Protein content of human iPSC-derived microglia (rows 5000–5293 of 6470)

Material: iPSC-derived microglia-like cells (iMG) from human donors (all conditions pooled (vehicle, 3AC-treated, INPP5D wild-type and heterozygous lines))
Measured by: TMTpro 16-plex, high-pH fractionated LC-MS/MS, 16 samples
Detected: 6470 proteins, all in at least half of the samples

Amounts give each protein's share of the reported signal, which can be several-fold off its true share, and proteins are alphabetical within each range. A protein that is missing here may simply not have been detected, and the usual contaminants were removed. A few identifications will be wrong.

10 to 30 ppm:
ABHD3 (Phospholipase ABHD3) [Q8WU67]; ABL1 (Tyrosine-protein kinase ABL1) [P00519]; ACD (Adrenocortical dysplasia homolog (Mouse), isoform CRA_a) [A0A590TQL1]; ADCK1 (AarF domain-containing protein kinase 1) [G3V426]; ADGRG5 (Adhesion G-protein coupled receptor G5) [Q8IZF4]; AHR (Aryl hydrocarbon receptor) [A0A2R8Y7G1]; AKNA (Microtubule organization protein AKNA) [Q7Z591]; ALAS1 (5-aminolevulinate synthase, non-specific, mitochondrial) [P13196]; ALKBH3 (Alpha-ketoglutarate-dependent dioxygenase alkB homolog 3) [E9PSA5]; AMACR (Alpha-methylacyl-CoA racemase) [Q9UHK6]; ANKRD50 (Ankyrin repeat domain-containing protein 50) [Q9ULJ7]; ANLN (Anillin) [Q9NQW6]; AP3S2 (AP-3 complex subunit sigma-2) [H0YLI7]; ARID4B (AT-rich interactive domain-containing protein 4B) [Q4LE39]; ARIH2 (E3 ubiquitin-protein ligase ARIH2) [O95376]; ARK2N (Protein ARK2N) [Q96B23]; ARL2 (ADP-ribosylation factor-like protein 2) [P36404]; ARL2BP (ADP-ribosylation factor-like protein 2-binding protein) [Q9Y2Y0]; ARL6IP4 (ADP-ribosylation factor-like protein 6-interacting protein 4) [F8WCT1]; ARNT (Aryl hydrocarbon receptor nuclear translocator) [P27540]; ARPC1A (Actin-related protein 2/3 complex subunit 1A) [E9PF58]; ATF1 (Cyclic AMP-dependent transcription factor ATF-1) [P18846]; ATF2 (Cyclic AMP-dependent transcription factor ATF-2) [B8ZZU6]; ATG9A (Autophagy-related protein 9A) [Q7Z3C6]; ATP4A (Potassium-transporting ATPase alpha chain 1) [P20648].
ATP6V0D2 (V-type proton ATPase subunit d 2) [Q8N8Y2]; ATPAF2 (ATP synthase mitochondrial F1 complex assembly factor 2) [Q8N5M1]; BBX (HMG box transcription factor BBX) [Q8WY36]; BCL9L (B-cell CLL/lymphoma 9-like protein) [Q86UU0]; BHLHE41 (Class E basic helix-loop-helix protein 41) [Q9C0J9]; BICD1 (Protein bicaudal D homolog 1) [Q96G01]; BRMS1L (Breast cancer metastasis-suppressor 1-like protein) [Q5PSV4]; C16orf13 (Methyltransferase-like 26) [A0A087WYU2]; C16orf58 (RUS1 family protein C16orf58) [H3BSM7]; C1orf174 (UPF0688 protein C1orf174) [Q8IYL3]; C2orf49 (Ashwin) [Q9BVC5]; C6orf47 (Uncharacterized protein C6orf47) [O95873]; CARD6 (Caspase recruitment domain-containing protein 6) [Q9BX69]; CCDC137 (Coiled-coil domain-containing protein 137) [Q6PK04]; CCNB1 (G2/mitotic-specific cyclin-B1) [E9PC90]; CCNL2 (Cyclin-L2) [Q96S94]; CCNT2 (Cyclin-T2) [O60583]; CD151 (Tetraspanin) [K4DIA7]; CDC37L1 (Hsp90 co-chaperone Cdc37-like 1) [Q7L3B6]; CDIPT (CDP-diacylglycerol--inositol 3-phosphatidyltransferase) [B3KY94]; CDK6 (Cyclin-dependent kinase 6) [Q00534]; CDYL (Chromodomain Y-like protein) [Q9Y232]; CEP120 (Centrosomal protein of 120 kDa) [Q8N960]; CHEK2 (Serine/threonine-protein kinase Chk2) [O96017]; CHFR (E3 ubiquitin-protein ligase CHFR) [Q96EP1].
CHMP6 (Charged multivesicular body protein 6) [I3L3E4]; CHTF18 (Chromosome transmission fidelity protein 18 homolog) [Q8WVB6]; CINP (Cyclin-dependent kinase 2-interacting protein) [Q9BW66]; CIZ1 (Cip1-interacting zinc finger protein) [F5H2X7]; COA3 (Cytochrome c oxidase assembly factor 3 homolog, mitochondrial) [Q9Y2R0]; COP1 (E3 ubiquitin-protein ligase COP1) [Q8NHY2]; COQ3 (Ubiquinone biosynthesis O-methyltransferase, mitochondrial) [Q9NZJ6]; CRTC3 (CREB-regulated transcription coactivator 3) [Q6UUV7]; CX3CR1 (CX3C chemokine receptor 1) [P49238]; CXorf38 (Uncharacterized protein CXorf38) [Q8TB03]; CXXC1 (CXXC-type zinc finger protein 1) [Q9P0U4]; CYB5A (Cytochrome b5) [P00167]; DAXX (Death domain-associated protein 6) [Q9UER7]; DDX31 (ATP-dependent DNA helicase DDX31) [Q9H8H2]; DDX51 (ATP-dependent RNA helicase DDX51) [Q8N8A6]; DEGS1 (Sphingolipid delta(4)-desaturase DES1) [O15121]; DENND6A (Protein DENND6A) [Q8IWF6]; DERL1 (Derlin-1) [Q9BUN8]; DNAAF10 (Dynein axonemal assembly factor 10) [Q96MX6]; DNM3 (Dynamin-3) [Q9UQ16]; DNMT3A (DNA (cytosine-5)-methyltransferase 3A) [Q9Y6K1]; DPH3 (Diphthamide biosynthesis protein 3) [Q96FX2]; DPM3 (Dolichol-phosphate mannosyltransferase subunit 3) [Q9P2X0]; DPY19L1 (Probable C-mannosyltransferase DPY19L1) [A0A1B0GW05]; DVL3 (Segment polarity protein dishevelled homolog DVL-3) [Q92997].
EARS2 (Nondiscriminating glutamyl-tRNA synthetase EARS2, mitochondrial) [Q5JPH6]; ECD (Protein ecdysoneless homolog) [O95905]; ELAVL2 (ELAV-like protein) [A0A0A0MRX1]; EPG5 (Ectopic P granules protein 5 homolog) [Q9HCE0]; ERI1 (3'-5' exoribonuclease 1) [Q8IV48]; EVI5L (EVI5-like protein) [Q96CN4]; EXOSC1 (Exosome complex component CSL4) [R4GNH9]; EZH1 (Histone-lysine N-methyltransferase EZH1) [Q92800]; EZH2 (Histone-lysine N-methyltransferase EZH2) [Q15910]; FAM111A (Serine protease FAM111A) [Q96PZ2]; FGGY (FGGY carbohydrate kinase domain-containing protein) [A0A0U1RRB9]; FKBPL (FK506-binding protein-like) [Q9UIM3]; FOXN3 (Forkhead box protein N3) [O00409]; FPR1 (fMet-Leu-Phe receptor) [P21462]; GABARAPL1 (Gamma-aminobutyric acid receptor-associated protein-like 1) [F5GZY7]; GAPT (Protein GAPT) [Q8N292]; GCFC2 (Intron Large complex component GCFC2) [P16383]; GDAP1 (Ganglioside-induced differentiation-associated protein 1) [Q8TB36]; GDPD1 (Lysophospholipase D GDPD1) [J3KTA9]; GGACT (Gamma-glutamylaminecyclotransferase) [Q9BVM4]; GGCX (Vitamin K-dependent gamma-carboxylase) [P38435]; GLCCI1 (Glucocorticoid-induced transcript 1 protein) [Q86VQ1]; GLT8D1 (Glycosyltransferase 8 domain-containing protein 1) [Q68CQ7]; GNL3L (Guanine nucleotide-binding protein-like 3-like protein) [Q9NVN8]; GOLM2 (Protein GOLM2) [Q6P4E1].
GPN3 (GPN-loop GTPase 3) [Q9UHW5]; HAUS2 (HAUS augmin-like complex subunit 2) [Q9NVX0]; HDAC3 (Histone deacetylase 3) [O15379]; HLA-E (HLA class I histocompatibility antigen, alpha chain E) [P13747]; HMGN3 (High mobility group nucleosome-binding domain-containing protein 3) [A0A087WZE9]; HMMR (Hyaluronan mediated motility receptor) [O75330]; IBTK (Inhibitor of Bruton tyrosine kinase) [E7EPI0]; IGFLR1 (IGF-like family receptor 1) [Q9H665]; IL17RA (Interleukin-17 receptor A) [Q96F46]; IMPA2 (Inositol monophosphatase 2) [O14732]; INA (Alpha-internexin) [Q16352]; INTS12 (Integrator complex subunit 12) [Q96CB8]; INTS6 (Integrator complex subunit 6) [Q9UL03]; IPO11 (Importin-11) [Q9UI26]; IQSEC1 (IQ motif and SEC7 domain-containing protein 1) [Q6DN90]; IRAK3 (Interleukin-1 receptor-associated kinase 3) [Q9Y616]; IRF3 (Interferon regulatory factor 3) [Q14653]; ISCA1 (Iron-sulfur cluster assembly 1 homolog, mitochondrial) [Q9BUE6]; ITGA6 (Integrin alpha-6) [P23229]; JAML (Junctional adhesion molecule-like) [E9PR26]; JMY (Junction-mediating and -regulatory protein) [Q8N9B5]; KAT2A (Histone acetyltransferase KAT2A) [Q92830]; KIAA1143 (Uncharacterized protein KIAA1143) [Q96AT1]; KIF4A (Chromosome-associated kinesin KIF4A) [O95239]; KIFC1 (Kinesin-like protein KIFC1) [Q9BW19].
KLHL11 (Kelch-like protein 11) [Q9NVR0]; KPNA4 (Importin subunit alpha-3) [O00629]; LETMD1 (LETM1 domain-containing protein 1) [F8VVQ3]; LOC254808 (Hexosaminidase D) [J3QKL0]; LRWD1 (Leucine-rich repeat and WD repeat-containing protein 1) [H7C5S6]; LSM7 (U6 snRNA-associated Sm-like protein LSm7) [A0A087X2I5]; LXN (Latexin) [Q9BS40]; MAN1A1 (Mannosyl-oligosaccharide 1,2-alpha-mannosidase IA) [P33908]; MAP3K3 (Mitogen-activated protein kinase kinase kinase 3) [J3QRB6]; MAP7D3 (MAP7 domain-containing protein 3) [Q8IWC1]; MAZ (Myc-associated zinc finger protein) [P56270]; MBD4 (Methyl-CpG-binding domain protein 4) [O95243]; MDP1 (Magnesium-dependent phosphatase 1) [Q86V88]; MED15 (Mediator of RNA polymerase II transcription subunit 15) [G3V1P5]; MED28 (Mediator of RNA polymerase II transcription subunit 28) [Q9H204]; MEF2D (Myocyte-specific enhancer factor 2D) [Q14814]; MGAT2 (Alpha-1,6-mannosyl-glycoprotein 2-beta-N-acetylglucosaminyltransferase) [Q10469]; Mgu (Uroporphyrinogen-III synthase) [P10746]; MIS12 (Protein MIS12 homolog) [Q9H081]; MMGT1 (ER membrane protein complex subunit 5) [Q8N4V1]; MPHOSPH6 (M-phase phosphoprotein 6) [H3BSB3]; MPRIP (Myosin phosphatase Rho-interacting protein) [A0A494BZV2]; MRPL23 (Large ribosomal subunit protein uL23m) [Q16540]; MRPL52 (Large ribosomal subunit protein mL52) [Q86TS9]; MRPS24 (Small ribosomal subunit protein uS3m) [Q96EL2].
MRS2 (Magnesium transporter MRS2 homolog, mitochondrial) [Q9HD23]; MRTFB (Myocardin-related transcription factor B) [Q9ULH7]; MTMR3 (Myotubularin related protein 3, isoform CRA_e) [G5E953]; MTRES1 (Mitochondrial transcription rescue factor 1) [Q9P0P8]; MTX3 (Metaxin-3) [Q5HYI7]; MZT1 (Mitotic-spindle organizing protein 1) [Q08AG7]; NACA2 (Nascent polypeptide-associated complex subunit alpha-2) [Q9H009]; NADK (NAD kinase) [O95544]; NCBP2 (Nuclear cap-binding protein subunit 2) [P52298]; NCKAP5 (Nck-associated protein 5) [O14513]; NCSTN (Nicastrin) [Q92542]; NDOR1 (NADPH-dependent diflavin oxidoreductase 1) [Q9UHB4]; NEDD4L (E3 ubiquitin-protein ligase NEDD4-like) [Q96PU5]; NFATC3 (Nuclear factor of-activated T-cells, cytoplasmic 3) [H3BR83]; NID1 (Nidogen-1) [P14543]; NLRX1 (NLR family member X1) [Q86UT6]; NOP53 (Ribosome biogenesis protein NOP53) [Q9NZM5]; NR1H2 (Liver X nuclear receptor beta) [F1D8P7]; NRF1 (Nuclear respiratory factor 1) [Q16656]; NSMCE1 (Non-structural maintenance of chromosomes element 1 homolog) [Q8WV22]; NSMCE2 (E3 SUMO-protein ligase NSE2) [E5RFJ1]; NUBPL (Iron-sulfur protein NUBPL) [F8W0A2]; NUDT16L1 (Tudor-interacting repair regulator protein) [K7EIN2]; NUDT19 (Acyl-coenzyme A diphosphatase NUDT19) [A8MXV4]; NUP42 (Nucleoporin NUP42) [O15504].
OGFOD3 (2-oxoglutarate and iron-dependent oxygenase domain-containing protein 3) [Q6PK18]; OSGEPL1 (tRNA N6-adenosine threonylcarbamoyltransferase, mitochondrial) [Q9H4B0]; OXSM (3-oxoacyl-[acyl-carrier-protein] synthase, mitochondrial) [Q9NWU1]; PACS2 (Phosphofurin acidic cluster sorting protein 2) [Q86VP3]; PANX1 (Pannexin-1) [Q96RD7]; PAPOLG (Poly(A) polymerase gamma) [F8WAT4]; PAPSS2 (Bifunctional 3'-phosphoadenosine 5'-phosphosulfate synthase 2) [O95340]; PARL (Presenilins-associated rhomboid-like protein, mitochondrial) [C9JNP8]; PCYT1B (Choline-phosphate cytidylyltransferase B) [Q9Y5K3]; PDZD11 (PDZ domain-containing protein 11) [Q5EBL8]; PDZD8 (PDZ domain-containing protein 8) [Q8NEN9]; PEAK1 (Inactive tyrosine-protein kinase PEAK1) [Q9H792]; PEAK3 (Protein PEAK3) [Q6ZS72]; PHF8 (Histone lysine demethylase PHF8) [H0Y3N9]; PIK3CB (Phosphatidylinositol 4,5-bisphosphate 3-kinase catalytic subunit beta isoform) [P42338]; PLSCR1 (Phospholipid scramblase) [H7C5I5]; PMM1 (Phosphomannomutase 1) [Q92871]; POGLUT3 (Protein O-glucosyltransferase 3) [Q7Z4H8]; POLR3D (DNA-directed RNA polymerase III subunit RPC4) [P05423]; PPP2R3C (Serine/threonine-protein phosphatase 2A regulatory subunit B'' subunit gamma) [Q969Q6]; PPP2R5A (Serine/threonine-protein phosphatase 2A 56 kDa regulatory subunit alpha isoform) [Q15172]; PRC1 (Protein regulator of cytokinesis 1) [O43663]; PRKD2 (Serine/threonine-protein kinase D2) [Q9BZL6]; PRKY (Putative serine/threonine-protein kinase PRKY) [O43930]; PRPF18 (Pre-mRNA-splicing factor 18) [Q99633].
PTPN22 (Tyrosine-protein phosphatase non-receptor type 22) [Q9Y2R2]; PWP1 (Periodic tryptophan protein 1 homolog) [Q13610]; PYURF (Protein preY, mitochondrial) [Q96I23]; R3HCC1L (Coiled-coil domain-containing protein R3HCC1L) [A0A384DVK4]; RABEPK (Rab9 effector protein with kelch motifs) [Q7Z6M1]; RB1CC1 (RB1-inducible coiled-coil protein 1) [Q8TDY2]; RBKS (Ribokinase) [Q9H477]; RBMX2 (RNA-binding motif protein, X-linked 2) [A0A1W2PP04]; RBSN (Rabenosyn-5) [Q9H1K0]; RCAN3 (Calcipressin-3) [Q9UKA8]; RCBTB2 (RCC1 and BTB domain-containing protein 2) [B4DWG0]; RCN1 (Reticulocalbin-1) [Q15293]; RDH13 (Retinol dehydrogenase 13) [Q8NBN7]; REPS2 (RalBP1-associated Eps domain-containing protein 2) [Q8NFH8]; RHBDD2 (Rhomboid domain-containing protein 2) [Q6NTF9]; RIOK1 (Serine/threonine-protein kinase RIO1) [Q9BRS2]; RNASE6 (Ribonuclease K6) [Q93091]; RNF11 (RING finger protein 11) [Q9Y3C5]; RNF220 (E3 ubiquitin-protein ligase RNF220) [Q5VTB9]; RPS6KC1 (Ribosomal protein S6 kinase delta-1) [F6RJM5]; SCARB1 (SCARB1 protein) [B7ZKQ9]; SCFD2 (Sec1 family domain-containing protein 2) [Q8WU76]; SCLY (Selenocysteine lyase) [Q96I15]; SCRN3 (Secernin-3) [Q0VDG4]; SELENOF (Selenoprotein F) [A0A0J9YX89].
SELPLG (P-selectin glycoprotein ligand 1) [Q14242]; SEMA4D (Semaphorin-4D) [Q92854]; SESN1 (Sestrin-1) [Q9Y6P5]; SH3RF1 (E3 ubiquitin-protein ligase SH3RF1) [Q7Z6J0]; SIGLEC7 (Sialic acid-binding Ig-like lectin 7) [Q9Y286]; SLC46A1 (Proton-coupled folate transporter) [Q96NT5]; SLCO2B1 (Solute carrier organic anion transporter family member 2B1) [O94956]; SPNS1 (Protein spinster homolog 1) [Q9H2V7]; SPOUT1 (28S rRNA (uridine-N(3))-methyltransferase) [Q5T280]; SPP1 (Osteopontin) [P10451]; SREK1IP1 (Protein SREK1IP1) [Q8N9Q2]; SS18L2 (SS18-like protein 2) [Q9UHA2]; STK32C (Serine/threonine-protein kinase 32C) [Q86UX6]; SUOX (Sulfite oxidase, mitochondrial) [P51687]; SYNGR2 (Synaptogyrin-2) [K7ELS8]; SYT6 (Synaptotagmin VI, isoform CRA_b) [A0A286YEX2]; TACSTD2 (Tumor-associated calcium signal transducer 2) [P09758]; TADA2B (Transcriptional adapter 2-beta) [Q86TJ2]; TAF5 (Transcription initiation factor TFIID subunit 5) [Q15542]; TAF6 (Transcription initiation factor TFIID subunit 6) [P49848]; TANC1 (Protein TANC1) [Q9C0D5]; TAP1 (Antigen peptide transporter 1) [Q03518]; TEC (Tyrosine-protein kinase Tec) [P42680]; TFB2M (Dimethyladenosine transferase 2, mitochondrial) [Q9H5Q4]; TFE3 (Transcription factor E3) [P19532].
TIFAB (TRAF-interacting protein with FHA domain-containing protein B) [Q6ZNK6]; TMEM120A (Transmembrane protein 120A) [Q9BXJ8]; TMEM87A (Transmembrane protein 87A) [Q8NBN3]; TOP3A (DNA topoisomerase 3-alpha) [Q13472]; TPRG1L (Tumor protein p63-regulated gene 1-like protein) [Q5T0D9]; TRIM27 (Zinc finger protein RFP) [P14373]; TRIM34 (E3 ubiquitin-protein ligase TRIM34) [Q9BYJ4]; TRIM59 (Tripartite motif-containing protein 59) [Q8IWR1]; TRPM4 (Transient receptor potential cation channel subfamily M member 4) [Q8TD43]; TSR2 (Pre-rRNA-processing protein TSR2 homolog) [Q969E8]; TSTD1 (Thiosulfate:glutathione sulfurtransferase) [Q8NFU3]; TTC39C (Tetratricopeptide repeat protein 39C) [Q8N584]; TTC9C (Tetratricopeptide repeat protein 9C) [E9PKV8]; TTI1 (TELO2-interacting protein 1 homolog) [O43156]; TUBB2A (Tubulin beta-2A chain) [Q13885]; UBE2D1 (Ubiquitin-conjugating enzyme E2 D1) [P51668]; UBFD1 (Ubiquitin domain-containing protein UBFD1) [O14562]; UBL4A (Ubiquitin-like protein 4A) [P11441]; UBQLN4 (Ubiquilin-4) [Q9NRR5]; URI1 (Unconventional prefoldin RPB5 interactor 1) [O94763]; USP13 (Ubiquitin carboxyl-terminal hydrolase 13) [Q92995]; USP46 (Ubiquitin carboxyl-terminal hydrolase 46) [H7BZK6]; UTP25 (U3 small nucleolar RNA-associated protein 25 homolog) [Q68CQ4]; UTP3 (Something about silencing protein 10) [Q9NQZ2]; VAMP3 (Vesicle-associated membrane protein 3) [Q15836].
VAV2 (Guanine nucleotide exchange factor VAV2) [P52735]; VEZT (Vezatin) [Q9HBM0]; VKORC1 (Vitamin K epoxide reductase complex subunit 1) [Q9BQB6]; VPS54 (Vacuolar protein sorting-associated protein 54) [Q9P1Q0]; VSIG4 (V-set and immunoglobulin domain-containing protein 4) [Q9Y279]; WDR83 (WD repeat domain-containing protein 83) [Q9BRX9]; WIPF2 (WAS/WASL-interacting protein family member 2) [Q8TF74]; YRDC (Threonylcarbamoyl-AMP synthase) [Q86U90]; ZBTB8OS (Protein archease) [A8K0B5]; ZFC3H1 (Zinc finger C3H1 domain-containing protein) [O60293]; ZFP36L2 (mRNA decay activator protein ZFP36L2) [P47974]; ZHX2 (Zinc fingers and homeoboxes protein 2) [Q9Y6X8]; ZNF24 (Zinc finger protein 24) [P17028]; ZNF276 (Zinc finger protein 276) [Q8N554]; ZNF346 (Zinc finger protein 346) [Q9UL40]; ZNF417 (Zinc finger protein 417) [Q8TAU3]; ZNF451 (E3 SUMO-protein ligase ZNF451) [Q9Y4E5]; ZNF512B (Zinc finger protein 512B) [Q96KM6]; ZNRF2 (E3 ubiquitin-protein ligase ZNRF2) [Q8NHG8].